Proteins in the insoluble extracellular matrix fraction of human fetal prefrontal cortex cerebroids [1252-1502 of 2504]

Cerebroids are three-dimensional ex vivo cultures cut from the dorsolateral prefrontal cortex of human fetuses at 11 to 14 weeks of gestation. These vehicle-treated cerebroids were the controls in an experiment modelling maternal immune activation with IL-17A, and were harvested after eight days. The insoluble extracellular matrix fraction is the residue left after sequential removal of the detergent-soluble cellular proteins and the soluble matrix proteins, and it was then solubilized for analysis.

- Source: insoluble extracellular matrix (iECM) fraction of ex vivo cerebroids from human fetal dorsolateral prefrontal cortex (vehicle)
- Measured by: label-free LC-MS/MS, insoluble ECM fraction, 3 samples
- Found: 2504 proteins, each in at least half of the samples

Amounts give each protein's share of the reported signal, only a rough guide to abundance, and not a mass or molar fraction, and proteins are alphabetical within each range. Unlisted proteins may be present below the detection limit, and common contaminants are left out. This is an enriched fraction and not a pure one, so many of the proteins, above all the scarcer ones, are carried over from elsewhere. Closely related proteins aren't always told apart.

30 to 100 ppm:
gene_name,protein_id,protein_name
ABHD16A,O95870,Phosphatidylserine lipase ABHD16A
ACAA2,P42765,"3-ketoacyl-CoA thiolase, mitochondrial"
ACTN1,P12814,Alpha-actinin-1
ADNP,Q9H2P0,Activity-dependent neuroprotector homeobox protein
AIFM1,O95831,"Apoptosis-inducing factor 1, mitochondrial"
AKT1,P31749,RAC-alpha serine/threonine-protein kinase
AKT3,Q9Y243,RAC-gamma serine/threonine-protein kinase
ALDOC,P09972,Fructose-bisphosphate aldolase C
AMER2,Q8N7J2,APC membrane recruitment protein 2
ANKRD44,Q8N8A2,Serine/threonine-protein phosphatase 6 regulatory ankyrin repeat subunit B
AQR,O60306,RNA helicase aquarius
ARFGEF1,Q9Y6D6,Brefeldin A-inhibited guanine nucleotide-exchange protein 1
ARG1,P05089,Arginase-1
ARHGEF7,Q14155,Rho guanine nucleotide exchange factor 7
ATP13A1,Q9HD20,Endoplasmic reticulum transmembrane helix translocase
ATP1A2,P50993,Sodium/potassium-transporting ATPase subunit alpha-2
ATP6AP1,Q15904,V-type proton ATPase subunit S1
ATP6V1B2,P21281,"V-type proton ATPase subunit B, brain isoform"
ATP6V1C1,P21283,V-type proton ATPase subunit C 1
ATP9A,O75110,Probable phospholipid-transporting ATPase IIA
BNIP1,Q12981,Vesicle transport protein SEC20
C17orf62,J3KSJ5,Essential for reactive oxygen species protein
CAB39,Q9Y376,Calcium-binding protein 39
CADM3,Q8N126,Cell adhesion molecule 3
CALM2,E7EMB3,Calmodulin-2
CAPRIN1,Q14444,Caprin-1
CDC23,Q9UJX2,Cell division cycle protein 23 homolog
CDK5RAP3,Q96JB5,CDK5 regulatory subunit-associated protein 3
CLCN5,P51795,H(+)/Cl(-) exchange transporter 5
CNOT10,Q9H9A5,CCR4-NOT transcription complex subunit 10
COPS3,Q9UNS2,COP9 signalosome complex subunit 3
CPSF6,Q16630,Cleavage and polyadenylation specificity factor subunit 6
CRNKL1,Q9BZJ0,Crooked neck-like protein 1
CSNK2A1,P68400,Casein kinase II subunit alpha
CSNK2A2,P19784,Casein kinase II subunit alpha'
CSTF3,Q12996,Cleavage stimulation factor subunit 3
CTPS1,P17812,CTP synthase 1
CYCS,P99999,Cytochrome c
DCAF7,P61962,DDB1- and CUL4-associated factor 7
DCLK2,Q8N568,Serine/threonine-protein kinase DCLK2
DENR,O43583,Density-regulated protein
DERL1,Q9BUN8,Derlin-1
DHRS7,Q9Y394,Dehydrogenase/reductase SDR family member 7
DIP2B,Q9P265,Disco-interacting protein 2 homolog B
DLST,P36957,"Dihydrolipoyllysine-residue succinyltransferase component of 2-oxoglutarate dehydrogenase complex, mitochondrial"
ECPAS,J3KN16,Ecm29 proteasome adaptor and scaffold
EEFSEC,P57772,Selenocysteine-specific elongation factor
EFNB2,P52799,Ephrin-B2
EIF2B1,Q14232,Translation initiation factor eIF2B subunit alpha
EIF2B4,E7ERK9,Translation initiation factor eIF-2B subunit delta
EIF2S1,P05198,Eukaryotic translation initiation factor 2 subunit 1
EIF3B,P55884,Eukaryotic translation initiation factor 3 subunit B
EIF3F,O00303,Eukaryotic translation initiation factor 3 subunit F
ELAVL4,A0A0R4J2E6,ELAV-like protein
EML4,B5MBZ0,Echinoderm microtubule-associated protein-like 4
EPB41,P11171,Protein 4.1
EWSR1,Q01844,RNA-binding protein EWS
EXOC7,Q9UPT5,Exocyst complex component 7
FAM171A2,A8MVW0,Protein FAM171A2
FAM98A,Q8NCA5,Protein FAM98A
FH,P07954,"Fumarate hydratase, mitochondrial"
FIBP,O43427,Acidic fibroblast growth factor intracellular-binding protein
FIS1,Q9Y3D6,Mitochondrial fission 1 protein
FLII,Q13045,Protein flightless-1 homolog
FSD1,Q9BTV5,Fibronectin type III and SPRY domain-containing protein 1
GABRB3,F5H7N0,Gamma-aminobutyric acid receptor subunit beta-3
GAK,O14976,Cyclin-G-associated kinase
GDI2,P50395,Rab GDP dissociation inhibitor beta
GET4,Q7L5D6,Golgi to ER traffic protein 4 homolog
GLRX3,O76003,Glutaredoxin-3
GNS,F6S8M0,N-acetylglucosamine-6-sulfatase
GPX4,K7EJ20,Glutathione peroxidase
H1-5,P16401,Histone H1.5
HBE1,P02100,Hemoglobin subunit epsilon
HDGF,P51858,Hepatoma-derived growth factor
HIP1,O00291,Huntingtin-interacting protein 1
HIP1R,O75146,Huntingtin-interacting protein 1-related protein
HNRNPLL,D6W592,Heterogeneous nuclear ribonucleoprotein L-like
IGFBPL1,Q8WX77,Insulin-like growth factor-binding protein-like 1
ILVBL,A1L0T0,2-hydroxyacyl-CoA lyase 2
IQSEC1,Q6DN90,IQ motif and SEC7 domain-containing protein 1
IST1,P53990,IST1 homolog
ITGA2,P17301,Integrin alpha-2
ITPA,Q9BY32,Inosine triphosphate pyrophosphatase
KIFAP3,Q92845,Kinesin-associated protein 3
KLC2,Q9H0B6,Kinesin light chain 2
KPNA2,P52292,Importin subunit alpha-1
LEMD3,Q9Y2U8,Inner nuclear membrane protein Man1
LIMCH1,Q9UPQ0,LIM and calponin homology domains-containing protein 1
LRRC57,Q8N9N7,Leucine-rich repeat-containing protein 57
MAP1LC3B2,A6NCE7,Microtubule-associated protein 1 light chain 3 beta 2
MAPK10,A0A286YEW9,Mitogen-activated protein kinase
MAPT,A0A0G2JMX7,Microtubule-associated protein
MBOAT7,Q96N66,Membrane-bound acylglycerophosphatidylinositol O-acyltransferase MBOAT7
MON2,A0A286YFF8,Protein MON2 homolog
MPZL1,Q9UEL6,Myelin protein zero-like protein 1
MYCBP2,O75592,E3 ubiquitin-protein ligase MYCBP2
NCAPG,Q9BPX3,Condensin complex subunit 3
NDUFS7,F5GXJ1,"NADH dehydrogenase [ubiquinone] iron-sulfur protein 7, mitochondrial"
NEO1,Q92859,Neogenin
NME3,Q13232,Nucleoside diphosphate kinase 3
NOL9,Q5SY16,Polynucleotide 5'-hydroxyl-kinase NOL9
NOP9,Q86U38,Nucleolar protein 9
NXN,Q6DKJ4,Nucleoredoxin
OCIAD2,Q56VL3,OCIA domain-containing protein 2
PABPC1,P11940,Polyadenylate-binding protein 1
PACS1,Q6VY07,Phosphofurin acidic cluster sorting protein 1
PAK2,Q13177,Serine/threonine-protein kinase PAK 2
PBRM1,Q86U86,Protein polybromo-1
PEA15,Q15121,Astrocytic phosphoprotein PEA-15
PIP4K2B,P78356,Phosphatidylinositol 5-phosphate 4-kinase type-2 beta
PLCG1,P19174,"1-phosphatidylinositol 4,5-bisphosphate phosphodiesterase gamma-1"
PON2,A0A0J9YXF2,"Paraoxonase 2, isoform CRA_a"
PPID,Q08752,Peptidyl-prolyl cis-trans isomerase D
PRKCSH,K7ELL7,Glucosidase 2 subunit beta
PRKRA,O75569,Interferon-inducible double-stranded RNA-dependent protein kinase activator A
PSMD5,Q16401,26S proteasome non-ATPase regulatory subunit 5
PSME2,A0A087X1Z3,Proteasome activator complex subunit 2
PTPRZ1,P23471,Receptor-type tyrosine-protein phosphatase zeta
RABGAP1L,Q5R372,Rab GTPase-activating protein 1-like
RAPGEF2,Q9Y4G8,Rap guanine nucleotide exchange factor 2
RBM14,Q96PK6,RNA-binding protein 14
RELA,Q2TAM5,RELA protein
RHEB,Q15382,GTP-binding protein Rheb
RHOT2,Q8IXI1,Mitochondrial Rho GTPase 2
RIMOC1,A6NDU8,RAB7A-interacting MON1-CCZ1 complex subunit 1
RPS14,P62263,Small ribosomal subunit protein uS11
RPS23,P62266,Small ribosomal subunit protein uS12
RPS24,P62847,Small ribosomal subunit protein eS24
S100A8,P05109,Protein S100-A8
S100A9,P06702,Protein S100-A9
SAR1B,Q9Y6B6,Small COPII coat GTPase SAR1B
SCAI,Q8N9R8,Protein SCAI
SERPINH1,P50454,Serpin H1
SESTD1,Q86VW0,SEC14 domain and spectrin repeat-containing protein 1
SH3GLB1,A0A087WW40,Endophilin-B1
SIGMAR1,Q99720,Sigma non-opioid intracellular receptor 1
SKIC3,Q6PGP7,Superkiller complex protein 3
SLC1A5,Q15758,Neutral amino acid transporter B(0)
SLC25A20,O43772,Mitochondrial carnitine/acylcarnitine carrier protein
SMC3,Q9UQE7,Structural maintenance of chromosomes protein 3
SMCHD1,A6NHR9,Structural maintenance of chromosomes flexible hinge domain-containing protein 1
SMYD3,Q9H7B4,Histone-lysine N-methyltransferase SMYD3
SNX6,A0A0A0MRI2,Sorting nexin
SPCS1,Q9Y6A9,Signal peptidase complex subunit 1
SRSF10,O75494,Serine/arginine-rich splicing factor 10
SRSF7,Q16629,Serine/arginine-rich splicing factor 7
SSR1,C9IZQ1,Translocon-associated protein subunit alpha
SSRP1,Q08945,FACT complex subunit SSRP1
ST13,P50502,Hsc70-interacting protein
STOM,P27105,Stomatin
STX4,Q12846,Syntaxin-4
SUN1,E9PHI4,SUN domain-containing protein 1
SV2A,Q7L0J3,Synaptic vesicle glycoprotein 2A
TALDO1,P37837,Transaldolase
THOC2,Q8NI27,THO complex subunit 2
TMED5,Q9Y3A6,Transmembrane emp24 domain-containing protein 5
TMEM201,Q5SNT2,Transmembrane protein 201
TMX3,Q96JJ7,Protein disulfide-isomerase TMX3
TOMM20,Q15388,Mitochondrial import receptor subunit TOM20 homolog
TOMM22,Q9NS69,Mitochondrial import receptor subunit TOM22 homolog
TRA2B,P62995,Transformer-2 protein homolog beta
TUBGCP2,Q9BSJ2,Gamma-tubulin complex component 2
TXNL1,O43396,Thioredoxin-like protein 1
U2AF2,P26368,Splicing factor U2AF 65 kDa subunit
UBE3A,Q05086,Ubiquitin-protein ligase E3A
UBXN1,Q04323,UBX domain-containing protein 1
USP14,P54578,Ubiquitin carboxyl-terminal hydrolase 14
VAV2,P52735,Guanine nucleotide exchange factor VAV2
VPS16,Q9H269,Vacuolar protein sorting-associated protein 16 homolog
WBP11,Q9Y2W2,WW domain-binding protein 11

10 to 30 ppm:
gene,protein_id,protein_name
ACP1,P24666,Low molecular weight phosphotyrosine protein phosphatase
ACSL1,P33121,Long-chain-fatty-acid--CoA ligase 1
AGPS,O00116,"Alkyldihydroxyacetonephosphate synthase, peroxisomal"
AHCTF1,Q8WYP5,Protein ELYS
AKAP9,Q99996,A-kinase anchor protein 9
AP1S2,A6NH01,AP complex subunit sigma
APEH,C9JIF9,Acylamino-acid-releasing enzyme
ARCN1,B0YIW6,"Archain 1, isoform CRA_a"
ARL2,P36404,ADP-ribosylation factor-like protein 2
ATP2B2,Q01814,Plasma membrane calcium-transporting ATPase 2
BCL11B,Q9C0K0,B-cell lymphoma/leukemia 11B
BCS1L,Q9Y276,Mitochondrial chaperone BCS1
CAP2,P40123,Adenylyl cyclase-associated protein 2
CDC5L,Q99459,Cell division cycle 5-like protein
CELF2,A0A0J9YXJ0,CUGBP Elav-like family member 2
CHMP5,Q9NZZ3,Charged multivesicular body protein 5
CMPK1,P30085,UMP-CMP kinase
DDX21,Q9NR30,Nucleolar RNA helicase 2
DDX42,Q86XP3,ATP-dependent RNA helicase DDX42
DIP2C,A0A0U1RQW6,Disco-interacting protein 2 homolog C
DNAJB1,P25685,DnaJ homolog subfamily B member 1
DYNC1I2,Q13409,Cytoplasmic dynein 1 intermediate chain 2
EIF2S3,P41091,Eukaryotic translation initiation factor 2 subunit 3
EIF3G,O75821,Eukaryotic translation initiation factor 3 subunit G
ELOB,Q15370,Elongin-B
ELOC,Q15369,Elongin-C
EPB41L5,Q9HCM4,Band 4.1-like protein 5
ESYT1,Q9BSJ8,Extended synaptotagmin-1
FAM98B,Q52LJ0,Protein FAM98B
FHL1,Q5JXI8,Four and a half LIM domains protein 1
FN1,P02751,Fibronectin
GABRA3,P34903,Gamma-aminobutyric acid receptor subunit alpha-3
GGT7,Q9UJ14,Glutathione hydrolase 7
GRHPR,Q9UBQ7,Glyoxylate reductase/hydroxypyruvate reductase
GRIA2,P42262,Glutamate receptor 2
H1-0,P07305,Histone H1.0
HAT1,O14929,Histone acetyltransferase type B catalytic subunit
IDI1,Q13907,Isopentenyl-diphosphate Delta-isomerase 1
IFIT5,Q13325,Interferon-induced protein with tetratricopeptide repeats 5
IGF1R,P08069,Insulin-like growth factor 1 receptor
IQGAP1,P46940,Ras GTPase-activating-like protein IQGAP1
JAGN1,Q8N5M9,Protein jagunal homolog 1
LYPLA2,O95372,Acyl-protein thioesterase 2
MAP2K6,P52564,Dual specificity mitogen-activated protein kinase kinase 6
MCM4,P33991,DNA replication licensing factor MCM4
MCM5,P33992,DNA replication licensing factor MCM5
MCU,Q8NE86,"Calcium uniporter protein, mitochondrial"
MSI1,O43347,RNA-binding protein Musashi homolog 1
NDUFB1,O75438,NADH dehydrogenase [ubiquinone] 1 beta subcomplex subunit 1
NDUFB3,O43676,NADH dehydrogenase [ubiquinone] 1 beta subcomplex subunit 3
NDUFS5,O43920,NADH dehydrogenase [ubiquinone] iron-sulfur protein 5
NDUFS8,O00217,"NADH dehydrogenase [ubiquinone] iron-sulfur protein 8, mitochondrial"
NPM1,P06748,Nucleophosmin
NRAS,P01111,GTPase NRas
OSBPL11,Q9BXB4,Oxysterol-binding protein-related protein 11
PFAS,O15067,Phosphoribosylformylglycinamidine synthase
PPP2R2A,P63151,Serine/threonine-protein phosphatase 2A 55 kDa regulatory subunit B alpha isoform
PPP6R3,Q5H9R7,Serine/threonine-protein phosphatase 6 regulatory subunit 3
PSMB5,P28074,Proteasome subunit beta type-5
PTPN1,P18031,Tyrosine-protein phosphatase non-receptor type 1
PTRH2,J3KQ48,"Peptidyl-tRNA hydrolase 2, mitochondrial"
PUM1,Q5T1Z8,Pumilio homolog 1
RAB33A,Q14088,Ras-related protein Rab-33A
RANBP6,O60518,Ran-binding protein 6
RANGAP1,P46060,Ran GTPase-activating protein 1
RETREG2,Q8NC44,Reticulophagy regulator 2
RFC2,P35250,Replication factor C subunit 2
RPL23A,P62750,Large ribosomal subunit protein uL23
SMC1A,Q14683,Structural maintenance of chromosomes protein 1A
SMPD4,Q9NXE4,Sphingomyelin phosphodiesterase 4
SNX3,O60493,Sorting nexin-3
SRGAP1,Q7Z6B7,SLIT-ROBO Rho GTPase-activating protein 1
TEX10,Q9NXF1,Testis-expressed protein 10
TH1L,H0UI80,Negative elongation factor C/D
THSD7A,A0A087WY08,Thrombospondin type-1 domain-containing protein 7A
TM9SF2,Q99805,Transmembrane 9 superfamily member 2
ULK3,Q6PHR2,Serine/threonine-protein kinase ULK3
USP10,Q14694,Ubiquitin carboxyl-terminal hydrolase 10
VPS45,Q9NRW7,Vacuolar protein sorting-associated protein 45
ZFPL1,O95159,Zinc finger protein-like 1